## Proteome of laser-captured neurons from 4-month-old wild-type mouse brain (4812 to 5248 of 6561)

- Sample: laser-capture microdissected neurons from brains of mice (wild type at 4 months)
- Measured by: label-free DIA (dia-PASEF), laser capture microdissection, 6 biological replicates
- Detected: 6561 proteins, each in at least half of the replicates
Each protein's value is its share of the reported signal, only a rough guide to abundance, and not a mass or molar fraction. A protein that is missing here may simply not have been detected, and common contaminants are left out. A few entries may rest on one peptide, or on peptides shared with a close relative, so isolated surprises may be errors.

| rank | gene | share (ppm) | seen in |
| --- | --- | --- | --- |
| 4812 | Snx17 | 34 | 6/6 |
| 4813 | Acox3 | 34 | 6/6 |
| 4814 | Zc3h14 | 34 | 6/6 |
| 4815 | Mfap1a/Mfap1b | 34 | 6/6 |
| 4816 | Fh1 | 34 | 5/6 |
| 4817 | Ddx20 | 34 | 6/6 |
| 4818 | Lrrc8b | 34 | 6/6 |
| 4819 | Kpna2 | 34 | 6/6 |
| 4820 | Uap1 | 34 | 5/6 |
| 4821 | Pikfyve | 34 | 6/6 |
| 4822 | uc012gwx.1 | 34 | 6/6 |
| 4823 | Tmem120a | 34 | 6/6 |
| 4824 | Slc4a7 | 34 | 6/6 |
| 4825 | Lpar1 | 34 | 6/6 |
| 4826 | Sin3b | 34 | 6/6 |
| 4827 | Slc1a1 | 34 | 6/6 |
| 4828 | Camta1 | 34 | 5/6 |
| 4829 | Tor1aip1 | 34 | 6/6 |
| 4830 | Rai1 | 34 | 5/6 |
| 4831 | Coch | 34 | 5/6 |
| 4832 | Vezt | 34 | 6/6 |
| 4833 | Lrrc8c | 34 | 6/6 |
| 4834 | Slc22a23 | 34 | 6/6 |
| 4835 | Metap2 | 34 | 6/6 |
| 4836 | Lrch1 | 34 | 6/6 |
| 4837 | Foxg1 | 34 | 5/6 |
| 4838 | Slitrk4 | 34 | 5/6 |
| 4839 | Slitrk3 | 34 | 6/6 |
| 4840 | Gcat | 34 | 6/6 |
| 4841 | Dcp1a | 34 | 6/6 |
| 4842 | Mical2 | 34 | 5/6 |
| 4843 | Hpca | 34 | 6/6 |
| 4844 | Arih2 | 34 | 5/6 |
| 4845 | Ighv1-81 | 34 | 3/6 |
| 4846 | Ap4b1 | 34 | 5/6 |
| 4847 | Dus3l | 34 | 6/6 |
| 4848 | Bbs2 | 34 | 6/6 |
| 4849 | Sprn | 34 | 4/6 |
| 4850 | Far1 | 34 | 6/6 |
| 4851 | Tsc22d1 | 34 | 6/6 |
| 4852 | Sipa1l2 | 34 | 6/6 |
| 4853 | Manf | 34 | 5/6 |
| 4854 | Ubxn4 | 34 | 6/6 |
| 4855 | Brd3 | 34 | 6/6 |
| 4856 | Ncor2 | 34 | 6/6 |
| 4857 | Dis3 | 34 | 6/6 |
| 4858 | Unc80 | 34 | 6/6 |
| 4859 | Rxrb | 34 | 6/6 |
| 4860 | Cpne3 | 34 | 6/6 |
| 4861 | Tut1 | 34 | 6/6 |
| 4862 | Cisd3 | 34 | 6/6 |
| 4863 | Mterf2 | 34 | 6/6 |
| 4864 | Astn2 | 34 | 6/6 |
| 4865 | Cd99l2 | 34 | 6/6 |
| 4866 | Dock5 | 34 | 6/6 |
| 4867 | Scn4b | 34 | 6/6 |
| 4868 | Klk8 | 34 | 3/6 |
| 4869 | Cdk5r1 | 34 | 6/6 |
| 4870 | Wdr12 | 34 | 6/6 |
| 4871 | Ahctf1 | 34 | 6/6 |
| 4872 | Matk | 34 | 6/6 |
| 4873 | Nyap2 | 34 | 6/6 |
| 4874 | Pja1 | 34 | 6/6 |
| 4875 | Stxbp6 | 34 | 3/6 |
| 4876 | Arid1a | 34 | 6/6 |
| 4877 | Echdc2 | 34 | 6/6 |
| 4878 | Adgrl2 | 34 | 6/6 |
| 4879 | Sin3a | 34 | 6/6 |
| 4880 | Myl6b | 34 | 6/6 |
| 4881 | Scaf1 | 34 | 6/6 |
| 4882 | Gpt | 33 | 6/6 |
| 4883 | Eps8 | 33 | 6/6 |
| 4884 | Adpgk | 33 | 6/6 |
| 4885 | Tom1l1 | 33 | 6/6 |
| 4886 | Gstp1 | 33 | 6/6 |
| 4887 | Pgm2 | 33 | 6/6 |
| 4888 | Spock2 | 33 | 6/6 |
| 4889 | Tpbg | 33 | 5/6 |
| 4890 | Tbl3 | 33 | 6/6 |
| 4891 | Antkmt | 33 | 6/6 |
| 4892 | Telo2 | 33 | 5/6 |
| 4893 | Kcnq3 | 33 | 6/6 |
| 4894 | Esyt1 | 33 | 6/6 |
| 4895 | Mpdu1 | 33 | 6/6 |
| 4896 | Ppp2r2b | 33 | 4/6 |
| 4897 | Ufc1 | 33 | 5/6 |
| 4898 | Tspan3 | 33 | 4/6 |
| 4899 | Fez1 | 33 | 6/6 |
| 4900 | Spg21 | 33 | 4/6 |
| 4901 | Grid2 | 33 | 6/6 |
| 4902 | Pld2 | 33 | 6/6 |
| 4903 | Pfdn5 | 33 | 6/6 |
| 4904 | Ccs | 33 | 6/6 |
| 4905 | Hectd4 | 33 | 6/6 |
| 4906 | Mrps18c | 33 | 4/6 |
| 4907 | Cpt1a | 33 | 6/6 |
| 4908 | Coq8a | 33 | 6/6 |
| 4909 | Arvcf | 33 | 6/6 |
| 4910 | Dpp7 | 33 | 6/6 |
| 4911 | Arhgap12 | 33 | 5/6 |
| 4912 | Ctr9 | 33 | 6/6 |
| 4913 | Exosc10 | 33 | 6/6 |
| 4914 | Snx19 | 33 | 6/6 |
| 4915 | Trmt61a | 33 | 6/6 |
| 4916 | Comt | 33 | 6/6 |
| 4917 | Stau2 | 33 | 6/6 |
| 4918 | Pes1 | 33 | 6/6 |
| 4919 | Pex1 | 33 | 5/6 |
| 4920 | Ctif | 33 | 6/6 |
| 4921 | Pknox2 | 33 | 6/6 |
| 4922 | Ube2g1 | 33 | 6/6 |
| 4923 | Mcm3ap | 33 | 6/6 |
| 4924 | Limch1 | 33 | 6/6 |
| 4925 | Tprkb | 33 | 6/6 |
| 4926 | Dph1 | 33 | 6/6 |
| 4927 | Icmt | 33 | 5/6 |
| 4928 | Garnl3 | 33 | 6/6 |
| 4929 | Kdm1a | 33 | 6/6 |
| 4930 | Shisa9 | 33 | 6/6 |
| 4931 | Asph | 33 | 5/6 |
| 4932 | Naa10 | 33 | 6/6 |
| 4933 | Prpf38a | 33 | 6/6 |
| 4934 | Syne2 | 33 | 5/6 |
| 4935 | Cdc40 | 33 | 6/6 |
| 4936 | Mlst8 | 33 | 6/6 |
| 4937 | Zyx | 33 | 6/6 |
| 4938 | Pcdh7 | 33 | 6/6 |
| 4939 | Capn7 | 33 | 6/6 |
| 4940 | Nyap1 | 33 | 6/6 |
| 4941 | Gnptg | 33 | 5/6 |
| 4942 | Prep | 33 | 5/6 |
| 4943 | Fem1aa | 33 | 6/6 |
| 4944 | Lrrc49 | 33 | 6/6 |
| 4945 | Sugp1 | 33 | 6/6 |
| 4946 | Cuedc2 | 33 | 4/6 |
| 4947 | Rabepk | 33 | 6/6 |
| 4948 | Cdc73 | 33 | 6/6 |
| 4949 | Ap4m1 | 33 | 6/6 |
| 4950 | Ankle2 | 33 | 5/6 |
| 4951 | Tomm7 | 33 | 5/6 |
| 4952 | Arhgef10 | 33 | 4/6 |
| 4953 | Commd6 | 33 | 6/6 |
| 4954 | Pdlim5 | 33 | 6/6 |
| 4955 | Fbxo21 | 33 | 6/6 |
| 4956 | Isoc1 | 32 | 6/6 |
| 4957 | Ythdf1 | 32 | 6/6 |
| 4958 | Nt5c2 | 32 | 6/6 |
| 4959 | Rab31 | 32 | 5/6 |
| 4960 | Ptar1 | 32 | 6/6 |
| 4961 | Wdr26 | 32 | 6/6 |
| 4962 | Nfic | 32 | 5/6 |
| 4963 | Ldb1 | 32 | 6/6 |
| 4964 | Q8R092 | 32 | 6/6 |
| 4965 | Mrpl27 | 32 | 6/6 |
| 4966 | Bag4 | 32 | 6/6 |
| 4967 | Med20 | 32 | 6/6 |
| 4968 | Utp15 | 32 | 6/6 |
| 4969 | Acox1 | 32 | 5/6 |
| 4970 | Commd1 | 32 | 6/6 |
| 4971 | mt-Nd2 | 32 | 5/6 |
| 4972 | Ncbp1 | 32 | 6/6 |
| 4973 | Amacr | 32 | 4/6 |
| 4974 | Pofut2 | 32 | 6/6 |
| 4975 | Grk3 | 32 | 6/6 |
| 4976 | Dgcr8 | 32 | 6/6 |
| 4977 | Akt1 | 32 | 6/6 |
| 4978 | Aqr | 32 | 6/6 |
| 4979 | Gabra2 | 32 | 4/6 |
| 4980 | Sh3bp1 | 32 | 5/6 |
| 4981 | Dop1b | 32 | 6/6 |
| 4982 | Spast | 32 | 6/6 |
| 4983 | Plcxd2 | 32 | 6/6 |
| 4984 | Rab28 | 32 | 6/6 |
| 4985 | Eif5b | 32 | 6/6 |
| 4986 | Tpmt | 32 | 6/6 |
| 4987 | Nf2 | 32 | 5/6 |
| 4988 | Clic4 | 32 | 6/6 |
| 4989 | Dnajc10 | 32 | 6/6 |
| 4990 | Fam50a | 32 | 6/6 |
| 4991 | Ccnyl1 | 32 | 6/6 |
| 4992 | Ctps2 | 32 | 6/6 |
| 4993 | Lyrm7 | 32 | 6/6 |
| 4994 | Znf512 | 32 | 6/6 |
| 4995 | Mon1a | 32 | 6/6 |
| 4996 | Abca1 | 32 | 5/6 |
| 4997 | Colgalt1 | 32 | 6/6 |
| 4998 | Mre11 | 32 | 6/6 |
| 4999 | Tmeff2 | 32 | 4/6 |
| 5000 | Ptcd3 | 32 | 3/6 |
| 5001 | Exosc8 | 32 | 3/6 |
| 5002 | Lzts3 | 32 | 6/6 |
| 5003 | Engase | 32 | 6/6 |
| 5004 | Pbrm1 | 32 | 6/6 |
| 5005 | Rbm42 | 32 | 6/6 |
| 5006 | Cnot4 | 32 | 5/6 |
| 5007 | Paf1 | 32 | 6/6 |
| 5008 | Mapkapk2 | 32 | 6/6 |
| 5009 | Cdv3 | 32 | 6/6 |
| 5010 | Cog3 | 32 | 6/6 |
| 5011 | Iba57 | 32 | 6/6 |
| 5012 | Ggct | 32 | 6/6 |
| 5013 | Mrps7 | 32 | 6/6 |
| 5014 | Ensa | 32 | 5/6 |
| 5015 | Ogfr | 32 | 6/6 |
| 5016 | Carmil1 | 32 | 6/6 |
| 5017 | Cpne2 | 32 | 6/6 |
| 5018 | Ubash3b | 32 | 6/6 |
| 5019 | Kif1b | 32 | 6/6 |
| 5020 | Abcb10 | 32 | 5/6 |
| 5021 | Btbd8 | 32 | 6/6 |
| 5022 | Romo1 | 32 | 6/6 |
| 5023 | Ubr2 | 32 | 6/6 |
| 5024 | Denr | 32 | 6/6 |
| 5025 | Pla2g6 | 32 | 6/6 |
| 5026 | Grid1 | 32 | 6/6 |
| 5027 | Ldah | 32 | 5/6 |
| 5028 | Gtf3c4 | 32 | 6/6 |
| 5029 | Epha6 | 32 | 6/6 |
| 5030 | Srrm1 | 32 | 6/6 |
| 5031 | Noc2l | 32 | 5/6 |
| 5032 | Rngtt | 32 | 6/6 |
| 5033 | Xpo6 | 32 | 6/6 |
| 5034 | Rwdd1 | 32 | 6/6 |
| 5035 | Cpm | 32 | 6/6 |
| 5036 | Mib1 | 32 | 5/6 |
| 5037 | Ppie | 32 | 5/6 |
| 5038 | Sec63 | 32 | 6/6 |
| 5039 | Hadh | 32 | 4/6 |
| 5040 | Igsf3 | 32 | 6/6 |
| 5041 | Parva | 32 | 6/6 |
| 5042 | Kcnj9 | 32 | 6/6 |
| 5043 | Ankib1 | 32 | 6/6 |
| 5044 | Dtnb | 32 | 5/6 |
| 5045 | Efnb2 | 32 | 6/6 |
| 5046 | Commd8 | 32 | 4/6 |
| 5047 | Ptprj | 32 | 6/6 |
| 5048 | Lars2 | 32 | 6/6 |
| 5049 | Psmb7 | 32 | 6/6 |
| 5050 | Snx9 | 32 | 5/6 |
| 5051 | Rbm45 | 31 | 5/6 |
| 5052 | Igdcc4 | 31 | 5/6 |
| 5053 | Serpinb9 | 31 | 6/6 |
| 5054 | Nucb2 | 31 | 6/6 |
| 5055 | Dnajc2 | 31 | 6/6 |
| 5056 | Abca3 | 31 | 6/6 |
| 5057 | Dnajc30 | 31 | 6/6 |
| 5058 | Qsox2 | 31 | 6/6 |
| 5059 | Kbtbd4 | 31 | 6/6 |
| 5060 | Chpf2 | 31 | 6/6 |
| 5061 | Tmem259 | 31 | 6/6 |
| 5062 | Polr2c | 31 | 6/6 |
| 5063 | Mrgbp | 31 | 5/6 |
| 5064 | Cald1 | 31 | 6/6 |
| 5065 | Eea1 | 31 | 6/6 |
| 5066 | Gm58354 | 31 | 6/6 |
| 5067 | Robo1 | 31 | 6/6 |
| 5068 | Dag1 | 31 | 6/6 |
| 5069 | Setd1a | 31 | 6/6 |
| 5070 | Naa38 | 31 | 6/6 |
| 5071 | Rad21 | 31 | 6/6 |
| 5072 | Ephb3 | 31 | 6/6 |
| 5073 | Txndc12 | 31 | 6/6 |
| 5074 | Sirt5 | 31 | 5/6 |
| 5075 | Pcna | 31 | 6/6 |
| 5076 | Inpp5a | 31 | 6/6 |
| 5077 | Tigar | 31 | 6/6 |
| 5078 | Hpx | 31 | 5/6 |
| 5079 | Sez6 | 31 | 6/6 |
| 5080 | Eif1 | 31 | 6/6 |
| 5081 | Ebna1bp2 | 31 | 6/6 |
| 5082 | Tnk2 | 31 | 6/6 |
| 5083 | Ndufaf6 | 31 | 6/6 |
| 5084 | Grm8 | 31 | 6/6 |
| 5085 | Vps13d | 31 | 6/6 |
| 5086 | Aktip | 31 | 6/6 |
| 5087 | Cryzl2 | 31 | 6/6 |
| 5088 | Taf15 | 31 | 6/6 |
| 5089 | Eefsec | 31 | 6/6 |
| 5090 | Kif21b | 31 | 6/6 |
| 5091 | Adarb1 | 31 | 6/6 |
| 5092 | Gdap2 | 31 | 6/6 |
| 5093 | Pcm1 | 31 | 6/6 |
| 5094 | Uhrf2 | 31 | 6/6 |
| 5095 | Cux1 | 31 | 6/6 |
| 5096 | Ppp1r1b | 31 | 6/6 |
| 5097 | Ubap2 | 31 | 6/6 |
| 5098 | Ddc | 31 | 6/6 |
| 5099 | Tha1 | 31 | 6/6 |
| 5100 | Rdh13 | 31 | 5/6 |
| 5101 | Mettl13 | 31 | 6/6 |
| 5102 | Gfra2 | 31 | 6/6 |
| 5103 | Fam135b | 31 | 6/6 |
| 5104 | Rmdn2 | 31 | 5/6 |
| 5105 | Vmn2r68 | 31 | 4/6 |
| 5106 | Grn | 31 | 6/6 |
| 5107 | Fn1 | 31 | 6/6 |
| 5108 | Pfdn6 | 31 | 6/6 |
| 5109 | Pxn | 31 | 4/6 |
| 5110 | Cdh6 | 31 | 6/6 |
| 5111 | Pls1 | 31 | 6/6 |
| 5112 | Psmg3 | 31 | 6/6 |
| 5113 | Ttc9b | 31 | 6/6 |
| 5114 | Scn3a | 31 | 6/6 |
| 5115 | Urb1 | 31 | 5/6 |
| 5116 | Insr | 31 | 6/6 |
| 5117 | Nlrx1 | 31 | 6/6 |
| 5118 | Mrm1 | 31 | 6/6 |
| 5119 | Herc1 | 31 | 6/6 |
| 5120 | Ajap1 | 31 | 5/6 |
| 5121 | Nsun2 | 31 | 6/6 |
| 5122 | Usp22 | 31 | 6/6 |
| 5123 | Pnpla6 | 31 | 6/6 |
| 5124 | Zc3h15 | 31 | 6/6 |
| 5125 | Mrpl32 | 31 | 4/6 |
| 5126 | Spats2l | 31 | 5/6 |
| 5127 | Frs3 | 31 | 6/6 |
| 5128 | Gle1 | 31 | 6/6 |
| 5129 | Lipe | 31 | 6/6 |
| 5130 | Rell2 | 31 | 3/6 |
| 5131 | Brcc3 | 31 | 6/6 |
| 5132 | Rock1 | 30 | 5/6 |
| 5133 | Hsbp1 | 30 | 3/6 |
| 5134 | Gng13 | 30 | 4/6 |
| 5135 | Prpf39 | 30 | 4/6 |
| 5136 | Ints7 | 30 | 6/6 |
| 5137 | Usp39 | 30 | 6/6 |
| 5138 | Hdac4 | 30 | 6/6 |
| 5139 | Eif6 | 30 | 6/6 |
| 5140 | Ankrd13d | 30 | 6/6 |
| 5141 | Enah | 30 | 6/6 |
| 5142 | uc007xah.1 | 30 | 6/6 |
| 5143 | HC | 30 | 5/6 |
| 5144 | Ucp3 | 30 | 6/6 |
| 5145 | Lyn | 30 | 5/6 |
| 5146 | Gramd1a | 30 | 6/6 |
| 5147 | Gstt3 | 30 | 5/6 |
| 5148 | Mrpl34 | 30 | 6/6 |
| 5149 | Gpt2 | 30 | 6/6 |
| 5150 | Hagh | 30 | 5/6 |
| 5151 | Cnot11 | 30 | 6/6 |
| 5152 | Tmem198 | 30 | 5/6 |
| 5153 | Pank2 | 30 | 6/6 |
| 5154 | Rnf20 | 30 | 6/6 |
| 5155 | Ash2l | 30 | 6/6 |
| 5156 | Naglu | 30 | 5/6 |
| 5157 | Nup37 | 30 | 6/6 |
| 5158 | Ddx47 | 30 | 6/6 |
| 5159 | Tmcc1 | 30 | 6/6 |
| 5160 | Cstf2t | 30 | 3/6 |
| 5161 | Aars2 | 30 | 6/6 |
| 5162 | Ppp1r16b | 30 | 6/6 |
| 5163 | Prom1 | 30 | 6/6 |
| 5164 | Itga3 | 30 | 6/6 |
| 5165 | Dner | 30 | 6/6 |
| 5166 | Ints2 | 30 | 6/6 |
| 5167 | Pnck | 30 | 6/6 |
| 5168 | Extl3 | 30 | 6/6 |
| 5169 | Mtmr3 | 30 | 6/6 |
| 5170 | Ca10 | 30 | 5/6 |
| 5171 | Med27 | 30 | 6/6 |
| 5172 | Tor1a | 30 | 6/6 |
| 5173 | Qki | 30 | 6/6 |
| 5174 | Sec22a | 30 | 4/6 |
| 5175 | Syt6 | 30 | 5/6 |
| 5176 | Lama2 | 30 | 6/6 |
| 5177 | N4bp1 | 30 | 5/6 |
| 5178 | Itgb1 | 30 | 5/6 |
| 5179 | Neto1 | 30 | 6/6 |
| 5180 | Fgb | 30 | 6/6 |
| 5181 | Cdk13 | 30 | 6/6 |
| 5182 | Ftsj3 | 30 | 5/6 |
| 5183 | Cbr4 | 30 | 6/6 |
| 5184 | Zcchc8 | 30 | 4/6 |
| 5185 | Bmpr2 | 30 | 6/6 |
| 5186 | Wars2 | 30 | 6/6 |
| 5187 | Fhod3 | 30 | 6/6 |
| 5188 | Retreg2 | 30 | 4/6 |
| 5189 | Mmaa | 30 | 6/6 |
| 5190 | Snx10 | 30 | 6/6 |
| 5191 | Pvalb | 30 | 5/6 |
| 5192 | Mrpl48 | 30 | 4/6 |
| 5193 | Miga1 | 30 | 6/6 |
| 5194 | Znf706 | 30 | 4/6 |
| 5195 | Igf1r | 30 | 6/6 |
| 5196 | Anapc2 | 30 | 6/6 |
| 5197 | Tfip11 | 30 | 6/6 |
| 5198 | Timm17b | 30 | 6/6 |
| 5199 | Dgat1 | 30 | 6/6 |
| 5200 | Top3b | 30 | 6/6 |
| 5201 | Mast4 | 30 | 6/6 |
| 5202 | Wwc2 | 30 | 6/6 |
| 5203 | Adnp | 30 | 6/6 |
| 5204 | Tiam1 | 30 | 5/6 |
| 5205 | Poglut1 | 30 | 6/6 |
| 5206 | Eef1akmt1 | 30 | 6/6 |
| 5207 | Pafah1b3 | 30 | 5/6 |
| 5208 | Ctu2 | 30 | 6/6 |
| 5209 | Wbp11 | 30 | 4/6 |
| 5210 | Mcat | 29 | 6/6 |
| 5211 | Ostf1 | 29 | 6/6 |
| 5212 | Fuom | 29 | 6/6 |
| 5213 | Nr2c2 | 29 | 5/6 |
| 5214 | Thap11 | 29 | 6/6 |
| 5215 | Ripor1 | 29 | 6/6 |
| 5216 | Lamb1 | 29 | 4/6 |
| 5217 | Nol6 | 29 | 6/6 |
| 5218 | Tbca | 29 | 4/6 |
| 5219 | Disp2 | 29 | 6/6 |
| 5220 | Stambp | 29 | 5/6 |
| 5221 | Pde8b | 29 | 6/6 |
| 5222 | Cobl | 29 | 6/6 |
| 5223 | Clcn7 | 29 | 6/6 |
| 5224 | Zranb2 | 29 | 5/6 |
| 5225 | Washc3 | 29 | 6/6 |
| 5226 | Snx13 | 29 | 6/6 |
| 5227 | Gba1 | 29 | 6/6 |
| 5228 | Ephx4 | 29 | 6/6 |
| 5229 | Riox1 | 29 | 6/6 |
| 5230 | Rfc5 | 29 | 6/6 |
| 5231 | Pomgnt1 | 29 | 5/6 |
| 5232 | Phf2 | 29 | 3/6 |
| 5233 | Hlcs | 29 | 6/6 |
| 5234 | Hat1 | 29 | 6/6 |
| 5235 | Rictor | 29 | 6/6 |
| 5236 | Dis3l2 | 29 | 6/6 |
| 5237 | Rnf121 | 29 | 6/6 |
| 5238 | Trim24 | 29 | 6/6 |
| 5239 | Rpgr | 29 | 5/6 |
| 5240 | Pars2 | 29 | 6/6 |
| 5241 | Ppp1r8 | 29 | 6/6 |
| 5242 | Gosr2 | 29 | 6/6 |
| 5243 | Fbxo3 | 29 | 6/6 |
| 5244 | Xpo4 | 29 | 6/6 |
| 5245 | Hmgcl | 29 | 6/6 |
| 5246 | Trmt12 | 29 | 4/6 |
| 5247 | Wdr54 | 29 | 5/6 |
| 5248 | Pde6d | 29 | 5/6 |